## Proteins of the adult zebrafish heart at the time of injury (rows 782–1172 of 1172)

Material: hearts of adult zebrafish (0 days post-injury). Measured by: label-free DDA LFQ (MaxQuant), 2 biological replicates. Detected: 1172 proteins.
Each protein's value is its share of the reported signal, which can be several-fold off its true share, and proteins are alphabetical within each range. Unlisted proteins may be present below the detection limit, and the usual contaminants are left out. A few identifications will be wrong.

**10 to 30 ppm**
• A0A0G2KR67
• A0A0G2KUJ0
• A0A0R4IGV9
• A0A0R4IGX3
• A0A0R4IH71
• A0A0R4IJY8
• A0A0R4IN46
• A0A0R4ITP0
• A0A0R4IUB7
• A0A140LFY0
• A0A140LH76
• A0A140LH94
• aars1 – Alanine--tRNA ligase
• ablim1b
• acaa1 – 3-ketoacyl-CoA thiolase, peroxisomal
• acp6 – Acid phosphatase 6, lysophosphatidic
• acsf2 – Medium-chain acyl-CoA ligase ACSF2, mitochondrial
• acss2 – Propionate--CoA ligase
• adssl
• alpk3a
• anxa11a – Annexin
• ap1b1 – AP complex subunit beta
• ap2a1
• api5 – Apoptosis inhibitor 5
• apobec2a
• arl6ip5b – PRA1 family protein
• arpc1a – Actin-related protein 2/3 complex subunit
• atp6v1ab – H(+)-transporting two-sector ATPase
• bag3
• bckdk – Protein-serine/threonine kinase
• btf3 – Transcription factor BTF3
• c6.2 – C6 protein
• cab39l – Calcium-binding protein 39-like
• calr3b – Calreticulin
• cand1
• cavin1a – Caveolae-associated protein 1
• cbr1l
• ccdc69 – Coiled-coil domain-containing protein 69
• cct3
• cct5 – T-complex protein 1 subunit epsilon
• cct7
• ckba – creatine kinase
• clybl – Citramalyl-CoA lyase, mitochondrial
• cmpk – UMP-CMP kinase
• cnbpb – CCHC-type zinc finger, nucleic acid-binding protein b
• cndp2 – Cytosolic non-specific dipeptidase
• coasy – Bifunctional coenzyme A synthase
• col1a1b
• col6a3
• copb1 – Coatomer subunit beta
• coro1ca – Coronin-1C-A
• cratb – Carnitine O-acetyltransferase b
• crip1 – Cysteine-rich protein 1
• cryl1
• cse1l – Exportin-2
• csnk2a1 – non-specific serine/threonine protein kinase
• csrp1a – Cysteine and glycine-rich protein 1
• cst14b.1
• cthl
• ctnnal1 – Alpha-catulin
• ctsd – Cathepsin D
• CU929240.1
• dars2 – Aspartate--tRNA ligase, mitochondrial
• ddx3
• dpysl3 – Dihydropyrimidinase-related protein 3
• ehd1b – EH domain-containing protein 1
• eif1 – Eukaryotic translation initiation factor 1
• eif2s1b – Eukaryotic translation initiation factor 2 subunit 1
• eif3a – Eukaryotic translation initiation factor 3 subunit A
• eif3c – Eukaryotic translation initiation factor 3 subunit C
• eif6 – Eukaryotic translation initiation factor 6
• ephx1
• ephx2
• eprs1 – Bifunctional glutamate/proline--tRNA ligase
• f13a1a.1 – Coagulation factor XIII, A1 polypeptide a, tandem duplicate 1
• f13a1b
• fbl – rRNA 2'-O-methyltransferase fibrillarin
• flot2a – Flotillin-2a
• fn1a – Fibronectin
• FP085405.1
• gc – Vitamin D-binding protein
• gcdha – Glutaryl-CoA dehydrogenase, mitochondrial
• gcshb – Glycine cleavage system H protein
• glod4
• glrx5 – Glutaredoxin-related protein 5, mitochondrial
• gna11b – Guanine nucleotide-binding protein subunit alpha
• gsdmeb – Deafness, autosomal dominant 5
• hdlbpa
• hhla2a.1 – HERV-H LTR-associating 2a, tandem duplicate 1
• hnrnpk – Heterogeneous nuclear ribonucleoprotein K
• hnrnpl – Heterogeneous nuclear ribonucleoprotein L
• hnrpkl – Heterogeneous nuclear ribonucleoprotein K
• hsc70 – Heat shock cognate 71 kDa protein
• hspb2 – Heat shock protein beta-2
• huwe1
• iars
• im:6905231
• itgb1a – Integrin beta
• itih2 – Inter-alpha-trypsin inhibitor heavy chain 2
• kars1 – Lysine--tRNA ligase
• kif5bb – Kinesin-like protein
• l2hgdh – L-2-hydroxyglutarate dehydrogenase, mitochondrial
• lamb1b – Laminin subunit beta-1b precursor
• lbr
• lmna – Lamin A
• LOC557979
• LOC565130
• lratb.1 – Si:ch73-132f6.5
• map3k10 – Mitogen-activated protein kinase kinase kinase
• mapre1b – Microtubule-associated protein RP/EB family member 1
• marcksl1b – MARCKS-related protein 1-B
• me1
• mhc1zka – MHC class I antigen ZKA transcript variant 1
• mpi – Mannose-6-phosphate isomerase
• mrpl24 – Large ribosomal subunit protein uL24m
• mt-nd5 – NADH-ubiquinone oxidoreductase chain 5
• myhz2 – Myosin, heavy polypeptide 2, fast muscle specific isoform X1
• mylk2 – non-specific serine/threonine protein kinase
• myo18ab
• nansa
• nars
• ncl – Nucleolin
• ndufa11 – NADH dehydrogenase [ubiquinone] 1 alpha subcomplex subunit 11
• nexn
• nono – Non-POU domain-containing octamer-binding protein
• opa1 – Dynamin-like GTPase OPA1, mitochondrial
• pcbp2 – Pcbp2 protein
• pcmtl – Protein-L-isoaspartate O-methyltransferase
• pdcd6ip – Programmed cell death 6-interacting protein
• pdia6
• pdp1 – [Pyruvate dehydrogenase [acetyl-transferring]]-phosphatase 1, mitochondrial
• pfdn5 – Prefoldin subunit 5
• pfn2a – Profilin
• phkb – Phosphorylase b kinase regulatory subunit
• pkp3b – Plakophilin 3b
• pleca – Plectin
• pls3 – Plastin-3
• poglut1
• postnb – Periostin
• ppm1ba – Protein phosphatase 1B
• ppp1cc – Serine/threonine-protein phosphatase
• ppp2cb – Serine/threonine-protein phosphatase
• ppp2r1bb – Protein phosphatase 2 (Formerly 2A), regulatory subunit A, beta isoform
• prkar2aa – cAMP-dependent protein kinase type II-alpha regulatory subunit
• prps1b – Ribose-phosphate pyrophosphokinase 1
• psma5 – Proteasome subunit alpha type
• psmb1 – Proteasome subunit beta type-1
• psmb6
• psmc2 – 26S proteasome regulatory subunit 7
• psmd1 – 26S proteasome non-ATPase regulatory subunit 1
• psmd13 – 26S proteasome non-ATPase regulatory subunit 13
• psmd3 – 26S proteasome non-ATPase regulatory subunit 3
• psmd6
• psmd7 – 26S proteasome non-ATPase regulatory subunit 7
• psme1 – Proteasome activator complex subunit 1
• psme2 – Proteasome activator complex subunit 2
• pter – N-acetyltaurine hydrolase
• ptges2 – Prostaglandin E synthase 2
• ptgr1
• ptmaa – Prothymosin alpha-A
• purab – Purine-rich element-binding protein Ab
• purb – Transcriptional regulator protein Pur-beta
• qsox1 – Sulfhydryl oxidase
• rac1a – small monomeric GTPase
• rhot1a – Mitochondrial Rho GTPase 1-A
• rpl10 – Large ribosomal subunit protein uL16
• rpl27 – Large ribosomal subunit protein eL27
• rpl34 – Large ribosomal subunit protein eL34
• rpl4 – Ribosomal protein L4
• rplp2b – Large ribosomal subunit protein P2
• rpn2
• rps24 – 40S ribosomal protein S24
• rps25 – Small ribosomal subunit protein eS25
• rpz5 – Rapunzel 5
• rtn4ip1 – NAD(P)H oxidoreductase RTN4IP1, mitochondrial
• rtraf – RNA transcription, translation and transport factor protein
• scp2b – Sterol carrier protein 2b
• scrn2 – Secernin-2
• septin7b – Septin
• serpina10a
• serpinb1l3 – Serpin B6
• sfpq
• shbg – Sex hormone-binding globulin
• si:ch211-198n5.11 – methylcrotonoyl-CoA carboxylase
• si:dkey-51e6.1
• si:dkey-90m5.4 – Leucine-rich alpha-2-glycoprotein precursor
• si:dkey-93h22.7 – Si:dkey-93h22.7
• si:rp71-15k1.1 – Si:rp71-15k1.1
• slc12a7b
• slc16a3b – Monocarboxylate transporter 4 isoform X1
• slc25a20 – Mitochondrial carnitine/acylcarnitine carrier protein
• slmapb
• snx1a – Sorting nexin-1
• spg7 – Mitochondrial inner membrane m-AAA protease component paraplegin
• tagln2
• tfr1b
• tgm2b – Protein-glutamine gamma-glutamyltransferase 2
• thop1 – Thimet oligopeptidase
• timm50 – Mitochondrial import inner membrane translocase subunit TIM50
• tns1b
• tomm22 – Mitochondrial import receptor subunit TOM22 homolog
• tpm4a – Tropomyosin 4
• tpt1 – Translationally-controlled tumor protein homolog
• trap1 – Heat shock protein 75 kDa, mitochondrial
• tubb6 – Tubulin beta chain
• txnrd1
• uchl1
• uchl3 – Ubiquitin carboxyl-terminal hydrolase
• unc45b – Protein unc-45 homolog B
• usp14
• usp5 – Ubiquitin carboxyl-terminal hydrolase
• vim
• vps26a – Vacuolar protein sorting-associated protein 26A
• vps35 – Vacuolar protein sorting-associated protein 35
• xirp1 – Xin actin-binding repeat-containing protein 1
• xpnpep1 – Xaa-Pro aminopeptidase 1
• ybx1 – Y-box-binding protein 1
• ywhah – 14-3-3 protein eta
• zgc:152830
• zgc:92481

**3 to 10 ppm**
• A0A0R4IDN1
• A0A0R4IK68
• abcc9 – ATP-binding cassette sub-family C member 9
• actr2b/actr2a – Actin-related protein 2-B
• agt – Angiotensinogen
• ak4 – Adenylate kinase 4, mitochondrial
• akap12b – A kinase (PRKA) anchor protein 12b
• akap1b – A kinase (PRKA) anchor protein 1b
• akr1a1b – Aldo-keto reductase family 1 member A1-B
• alpl – Alkaline phosphatase
• anxa13l
• apex1 – DNA repair nuclease APEX1
• apmap – Adipocyte plasma membrane-associated protein
• appl1
• arhgdig – Rho GDP dissociation inhibitor (GDI) gamma
• arpc3 – Actin-related protein 2/3 complex subunit 3
• bag6
• c3a.6
• capn1a – Calpain-1 catalytic subunit
• capns1a – Calpain, small subunit 1 a
• cavin2a – Caveolae-associated protein 2a
• chchd7 – Coiled-coil-helix-coiled-coil-helix domain-containing protein 7
• cltcb – Clathrin heavy chain
• cnbpa – CCHC-type zinc finger, nucleic acid binding protein a isoform X1
• copa
• copg2 – Coatomer subunit gamma-2
• cops7a – COP9 constitutive photomorphogenic homolog subunit 7A
• csnk1a1 – Casein kinase I isoform alpha
• cttn
• cul5a – Cullin-5
• cyp27a2 – Si:ch211-113j14.1
• ddb1
• dhrs13a.3
• dmd
• dnase1l4.2 – Deoxyribonuclease
• dnpep – Aspartyl aminopeptidase
• dpy30 – Protein dpy-30 homolog
• drg1 – Developmentally-regulated GTP-binding protein 1
• dtnba – Dystrobrevin
• dync1li2 – Dynein light intermediate chain
• eef1da – Eukaryotic Translation Elongation factor 1 delta A (guanine nucleotide exchange protein)
• eif3f
• eif3l – Eukaryotic translation initiation factor 3 subunit L
• eif3m – Eukaryotic translation initiation factor 3 subunit M
• eif4ba – Eukaryotic translation initiation factor 4B
• erp44 – Endoplasmic reticulum protein 44
• fhod3a
• flad1 – FAD synthase
• flii
• fxr1 – RNA-binding protein FXR1
• gcn1l1
• glsb – glutaminase
• gmps – GMP synthase [glutamine-hydrolyzing]
• grhpra
• grpel1 – GrpE protein homolog
• gsr
• hephl1a – ferroxidase
• hmbsa – Porphobilinogen deaminase
• hmgn1b – Non-histone chromosomal protein HMG-like
• hmgn7 – High mobility group nucleosomal-binding domain 7
• hnrnpa1b
• hnrnpm – Heterogeneous nuclear ribonucleoprotein M
• hspa4a – Heat shock 70 kDa protein 4a
• icam3 – Si:ch211-74m13.1
• ipo7 – Importin-7
• ipo9
• itgav
• itgb1b.2 – Integrin beta
• kank2 – KN motif and ankyrin repeat domain-containing protein 2
• kpna4
• kpnb3 – Importin-5
• lama5
• larp1b – La ribonucleoprotein 1B
• lhpp – Phospholysine phosphohistidine inorganic pyrophosphate phosphatase
• lmod3 – Leiomodin-3
• lnpep – Leucyl-cystinyl aminopeptidase
• mars
• mllt4a
• mrpl4 – Large ribosomal subunit protein uL4m
• myg1 – Myg1 exonuclease
• nccrp1 – F-box only protein 50
• nfs1 – Cysteine desulfurase
• nop58 – Nucleolar protein 58
• npm1a – Nucleophosmin
• nrbp1
• ociad1 – OCIA domain-containing protein 1
• pabpc1a – Polyadenylate-binding protein 1A
• padi2
• parvab – Parvin, alpha b
• pdpr – Pyruvate dehydrogenase phosphatase regulatory subunit, mitochondrial
• pebp1 – Phosphatidylethanolamine binding protein
• pecr – Peroxisomal trans-2-enoyl-CoA reductase
• pgam1b – Phosphoglycerate mutase
• phka2 – Phosphorylase b kinase regulatory subunit
• plgrkt – Plasminogen receptor (KT)
• pltp – Phospholipid transfer protein
• postna
• ppa1b
• ppa2 – inorganic diphosphatase
• prkar1aa – cAMP-dependent protein kinase type I-alpha regulatory subunit
• prpsap2 – Phosphoribosyl pyrophosphate synthase-associated protein 2
• psma1 – Proteasome subunit alpha type
• psmc5 – 26S proteasome regulatory subunit 8
• ptges3a – Prostaglandin E synthase 3
• pvalb3 – Parvalbumin
• rab10 – small monomeric GTPase
• rad23aa
• rock2b
• sar1b – small monomeric GTPase
• sdcbp2 – Sdcbp protein
• sec23a – Protein transport protein Sec23A
• sept6
• serpinh1a – Serpin H1
• si:ch211-200p22.4 – Phosphatidylinositol-binding clathrin assembly protein
• si:ch211-31o18.2 – Novel protein
• slc16a1b – Monocarboxylate transporter 1
• slc25a24 – Mitochondrial adenyl nucleotide antiporter SLC25A24
• smx5 – U6 snRNA-associated Sm-like protein LSm2
• sncga – Gamma1b-synuclein
• snrnp200 – Activating signal cointegrator 1 complex subunit 3
• spryd4
• sri – Sorcin
• stau2 – Double-stranded RNA-binding protein Staufen homolog 2
• stip1 – Stress-induced-phosphoprotein 1
• sult1st1 – Cytosolic sulfotransferase 1
• tpmt – Probable thiopurine S-methyltransferase
• tpp1 – Tripeptidyl-peptidase 1
• txn
• usp13 – Ubiquitin carboxyl-terminal hydrolase 13
• usp9 – ubiquitinyl hydrolase 1
• xpo1b
• zgc:101569
• zgc:112492
• zgc:65997

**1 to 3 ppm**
• A0A0R4IBT7
• A0A140LGL3
• basp1 – Brain acid soluble protein 1 homolog
• bcl2l13 – BCL2-like 13
• c4 – Complement C4-B isoform X1
• dars
• dspa – Desmoplakin-A
• dye – Nuclear pore complex protein Nup93
• gbp1 – Guanylate-binding protein 1
• hmgn6 – High mobility group nucleosome-binding domain 6
• jpt1b – HN1 protein
• mavs – Mitochondrial antiviral-signaling protein
• mlec – Malectin
• mrps27
• polr2h – DNA-directed RNA polymerases I, II, and III subunit RPABC3
• ppp1r13l – Protein phosphatase 1, regulatory subunit 13-like
• ppp6r2a – Protein phosphatase 6, regulatory subunit 2a
• pvalb4 – Parvalbumin
• qars
• si:ch211-222l21.1 – Prothymosin alpha
• si:ch211-288g17.3 – Chromosomal protein D1
• tpi1a – Triosephosphate isomerase A
• usp7 – Ubiquitin carboxyl-terminal hydrolase 7
• vtg3 – Vitellogenin 3, phosvitinless
• xpo7 – Exportin-7
• zgc:112962

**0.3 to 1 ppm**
• atp5if1a – ATPase inhibitor A, mitochondrial
• chchd3a – Coiled-coil-helix-coiled-coil-helix domain containing 3a isoform 1
• hdgfl2 – Hepatoma-derived growth factor-related protein 2
• hmga1a – High mobility group protein HMG-I/HMG-Y
• kank4
• lsp1b – Lymphocyte specific protein 1 b isoform 1
• mylz3 – Fast skeletal muscle myosin light polypeptide 3
• pgm5
• rpl13 – Large ribosomal subunit protein eL13

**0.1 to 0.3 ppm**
• dcaf6 – DDB1- and CUL4-associated factor 6
• pbxip1b – Pre-B-cell leukemia homeobox-interacting protein 1b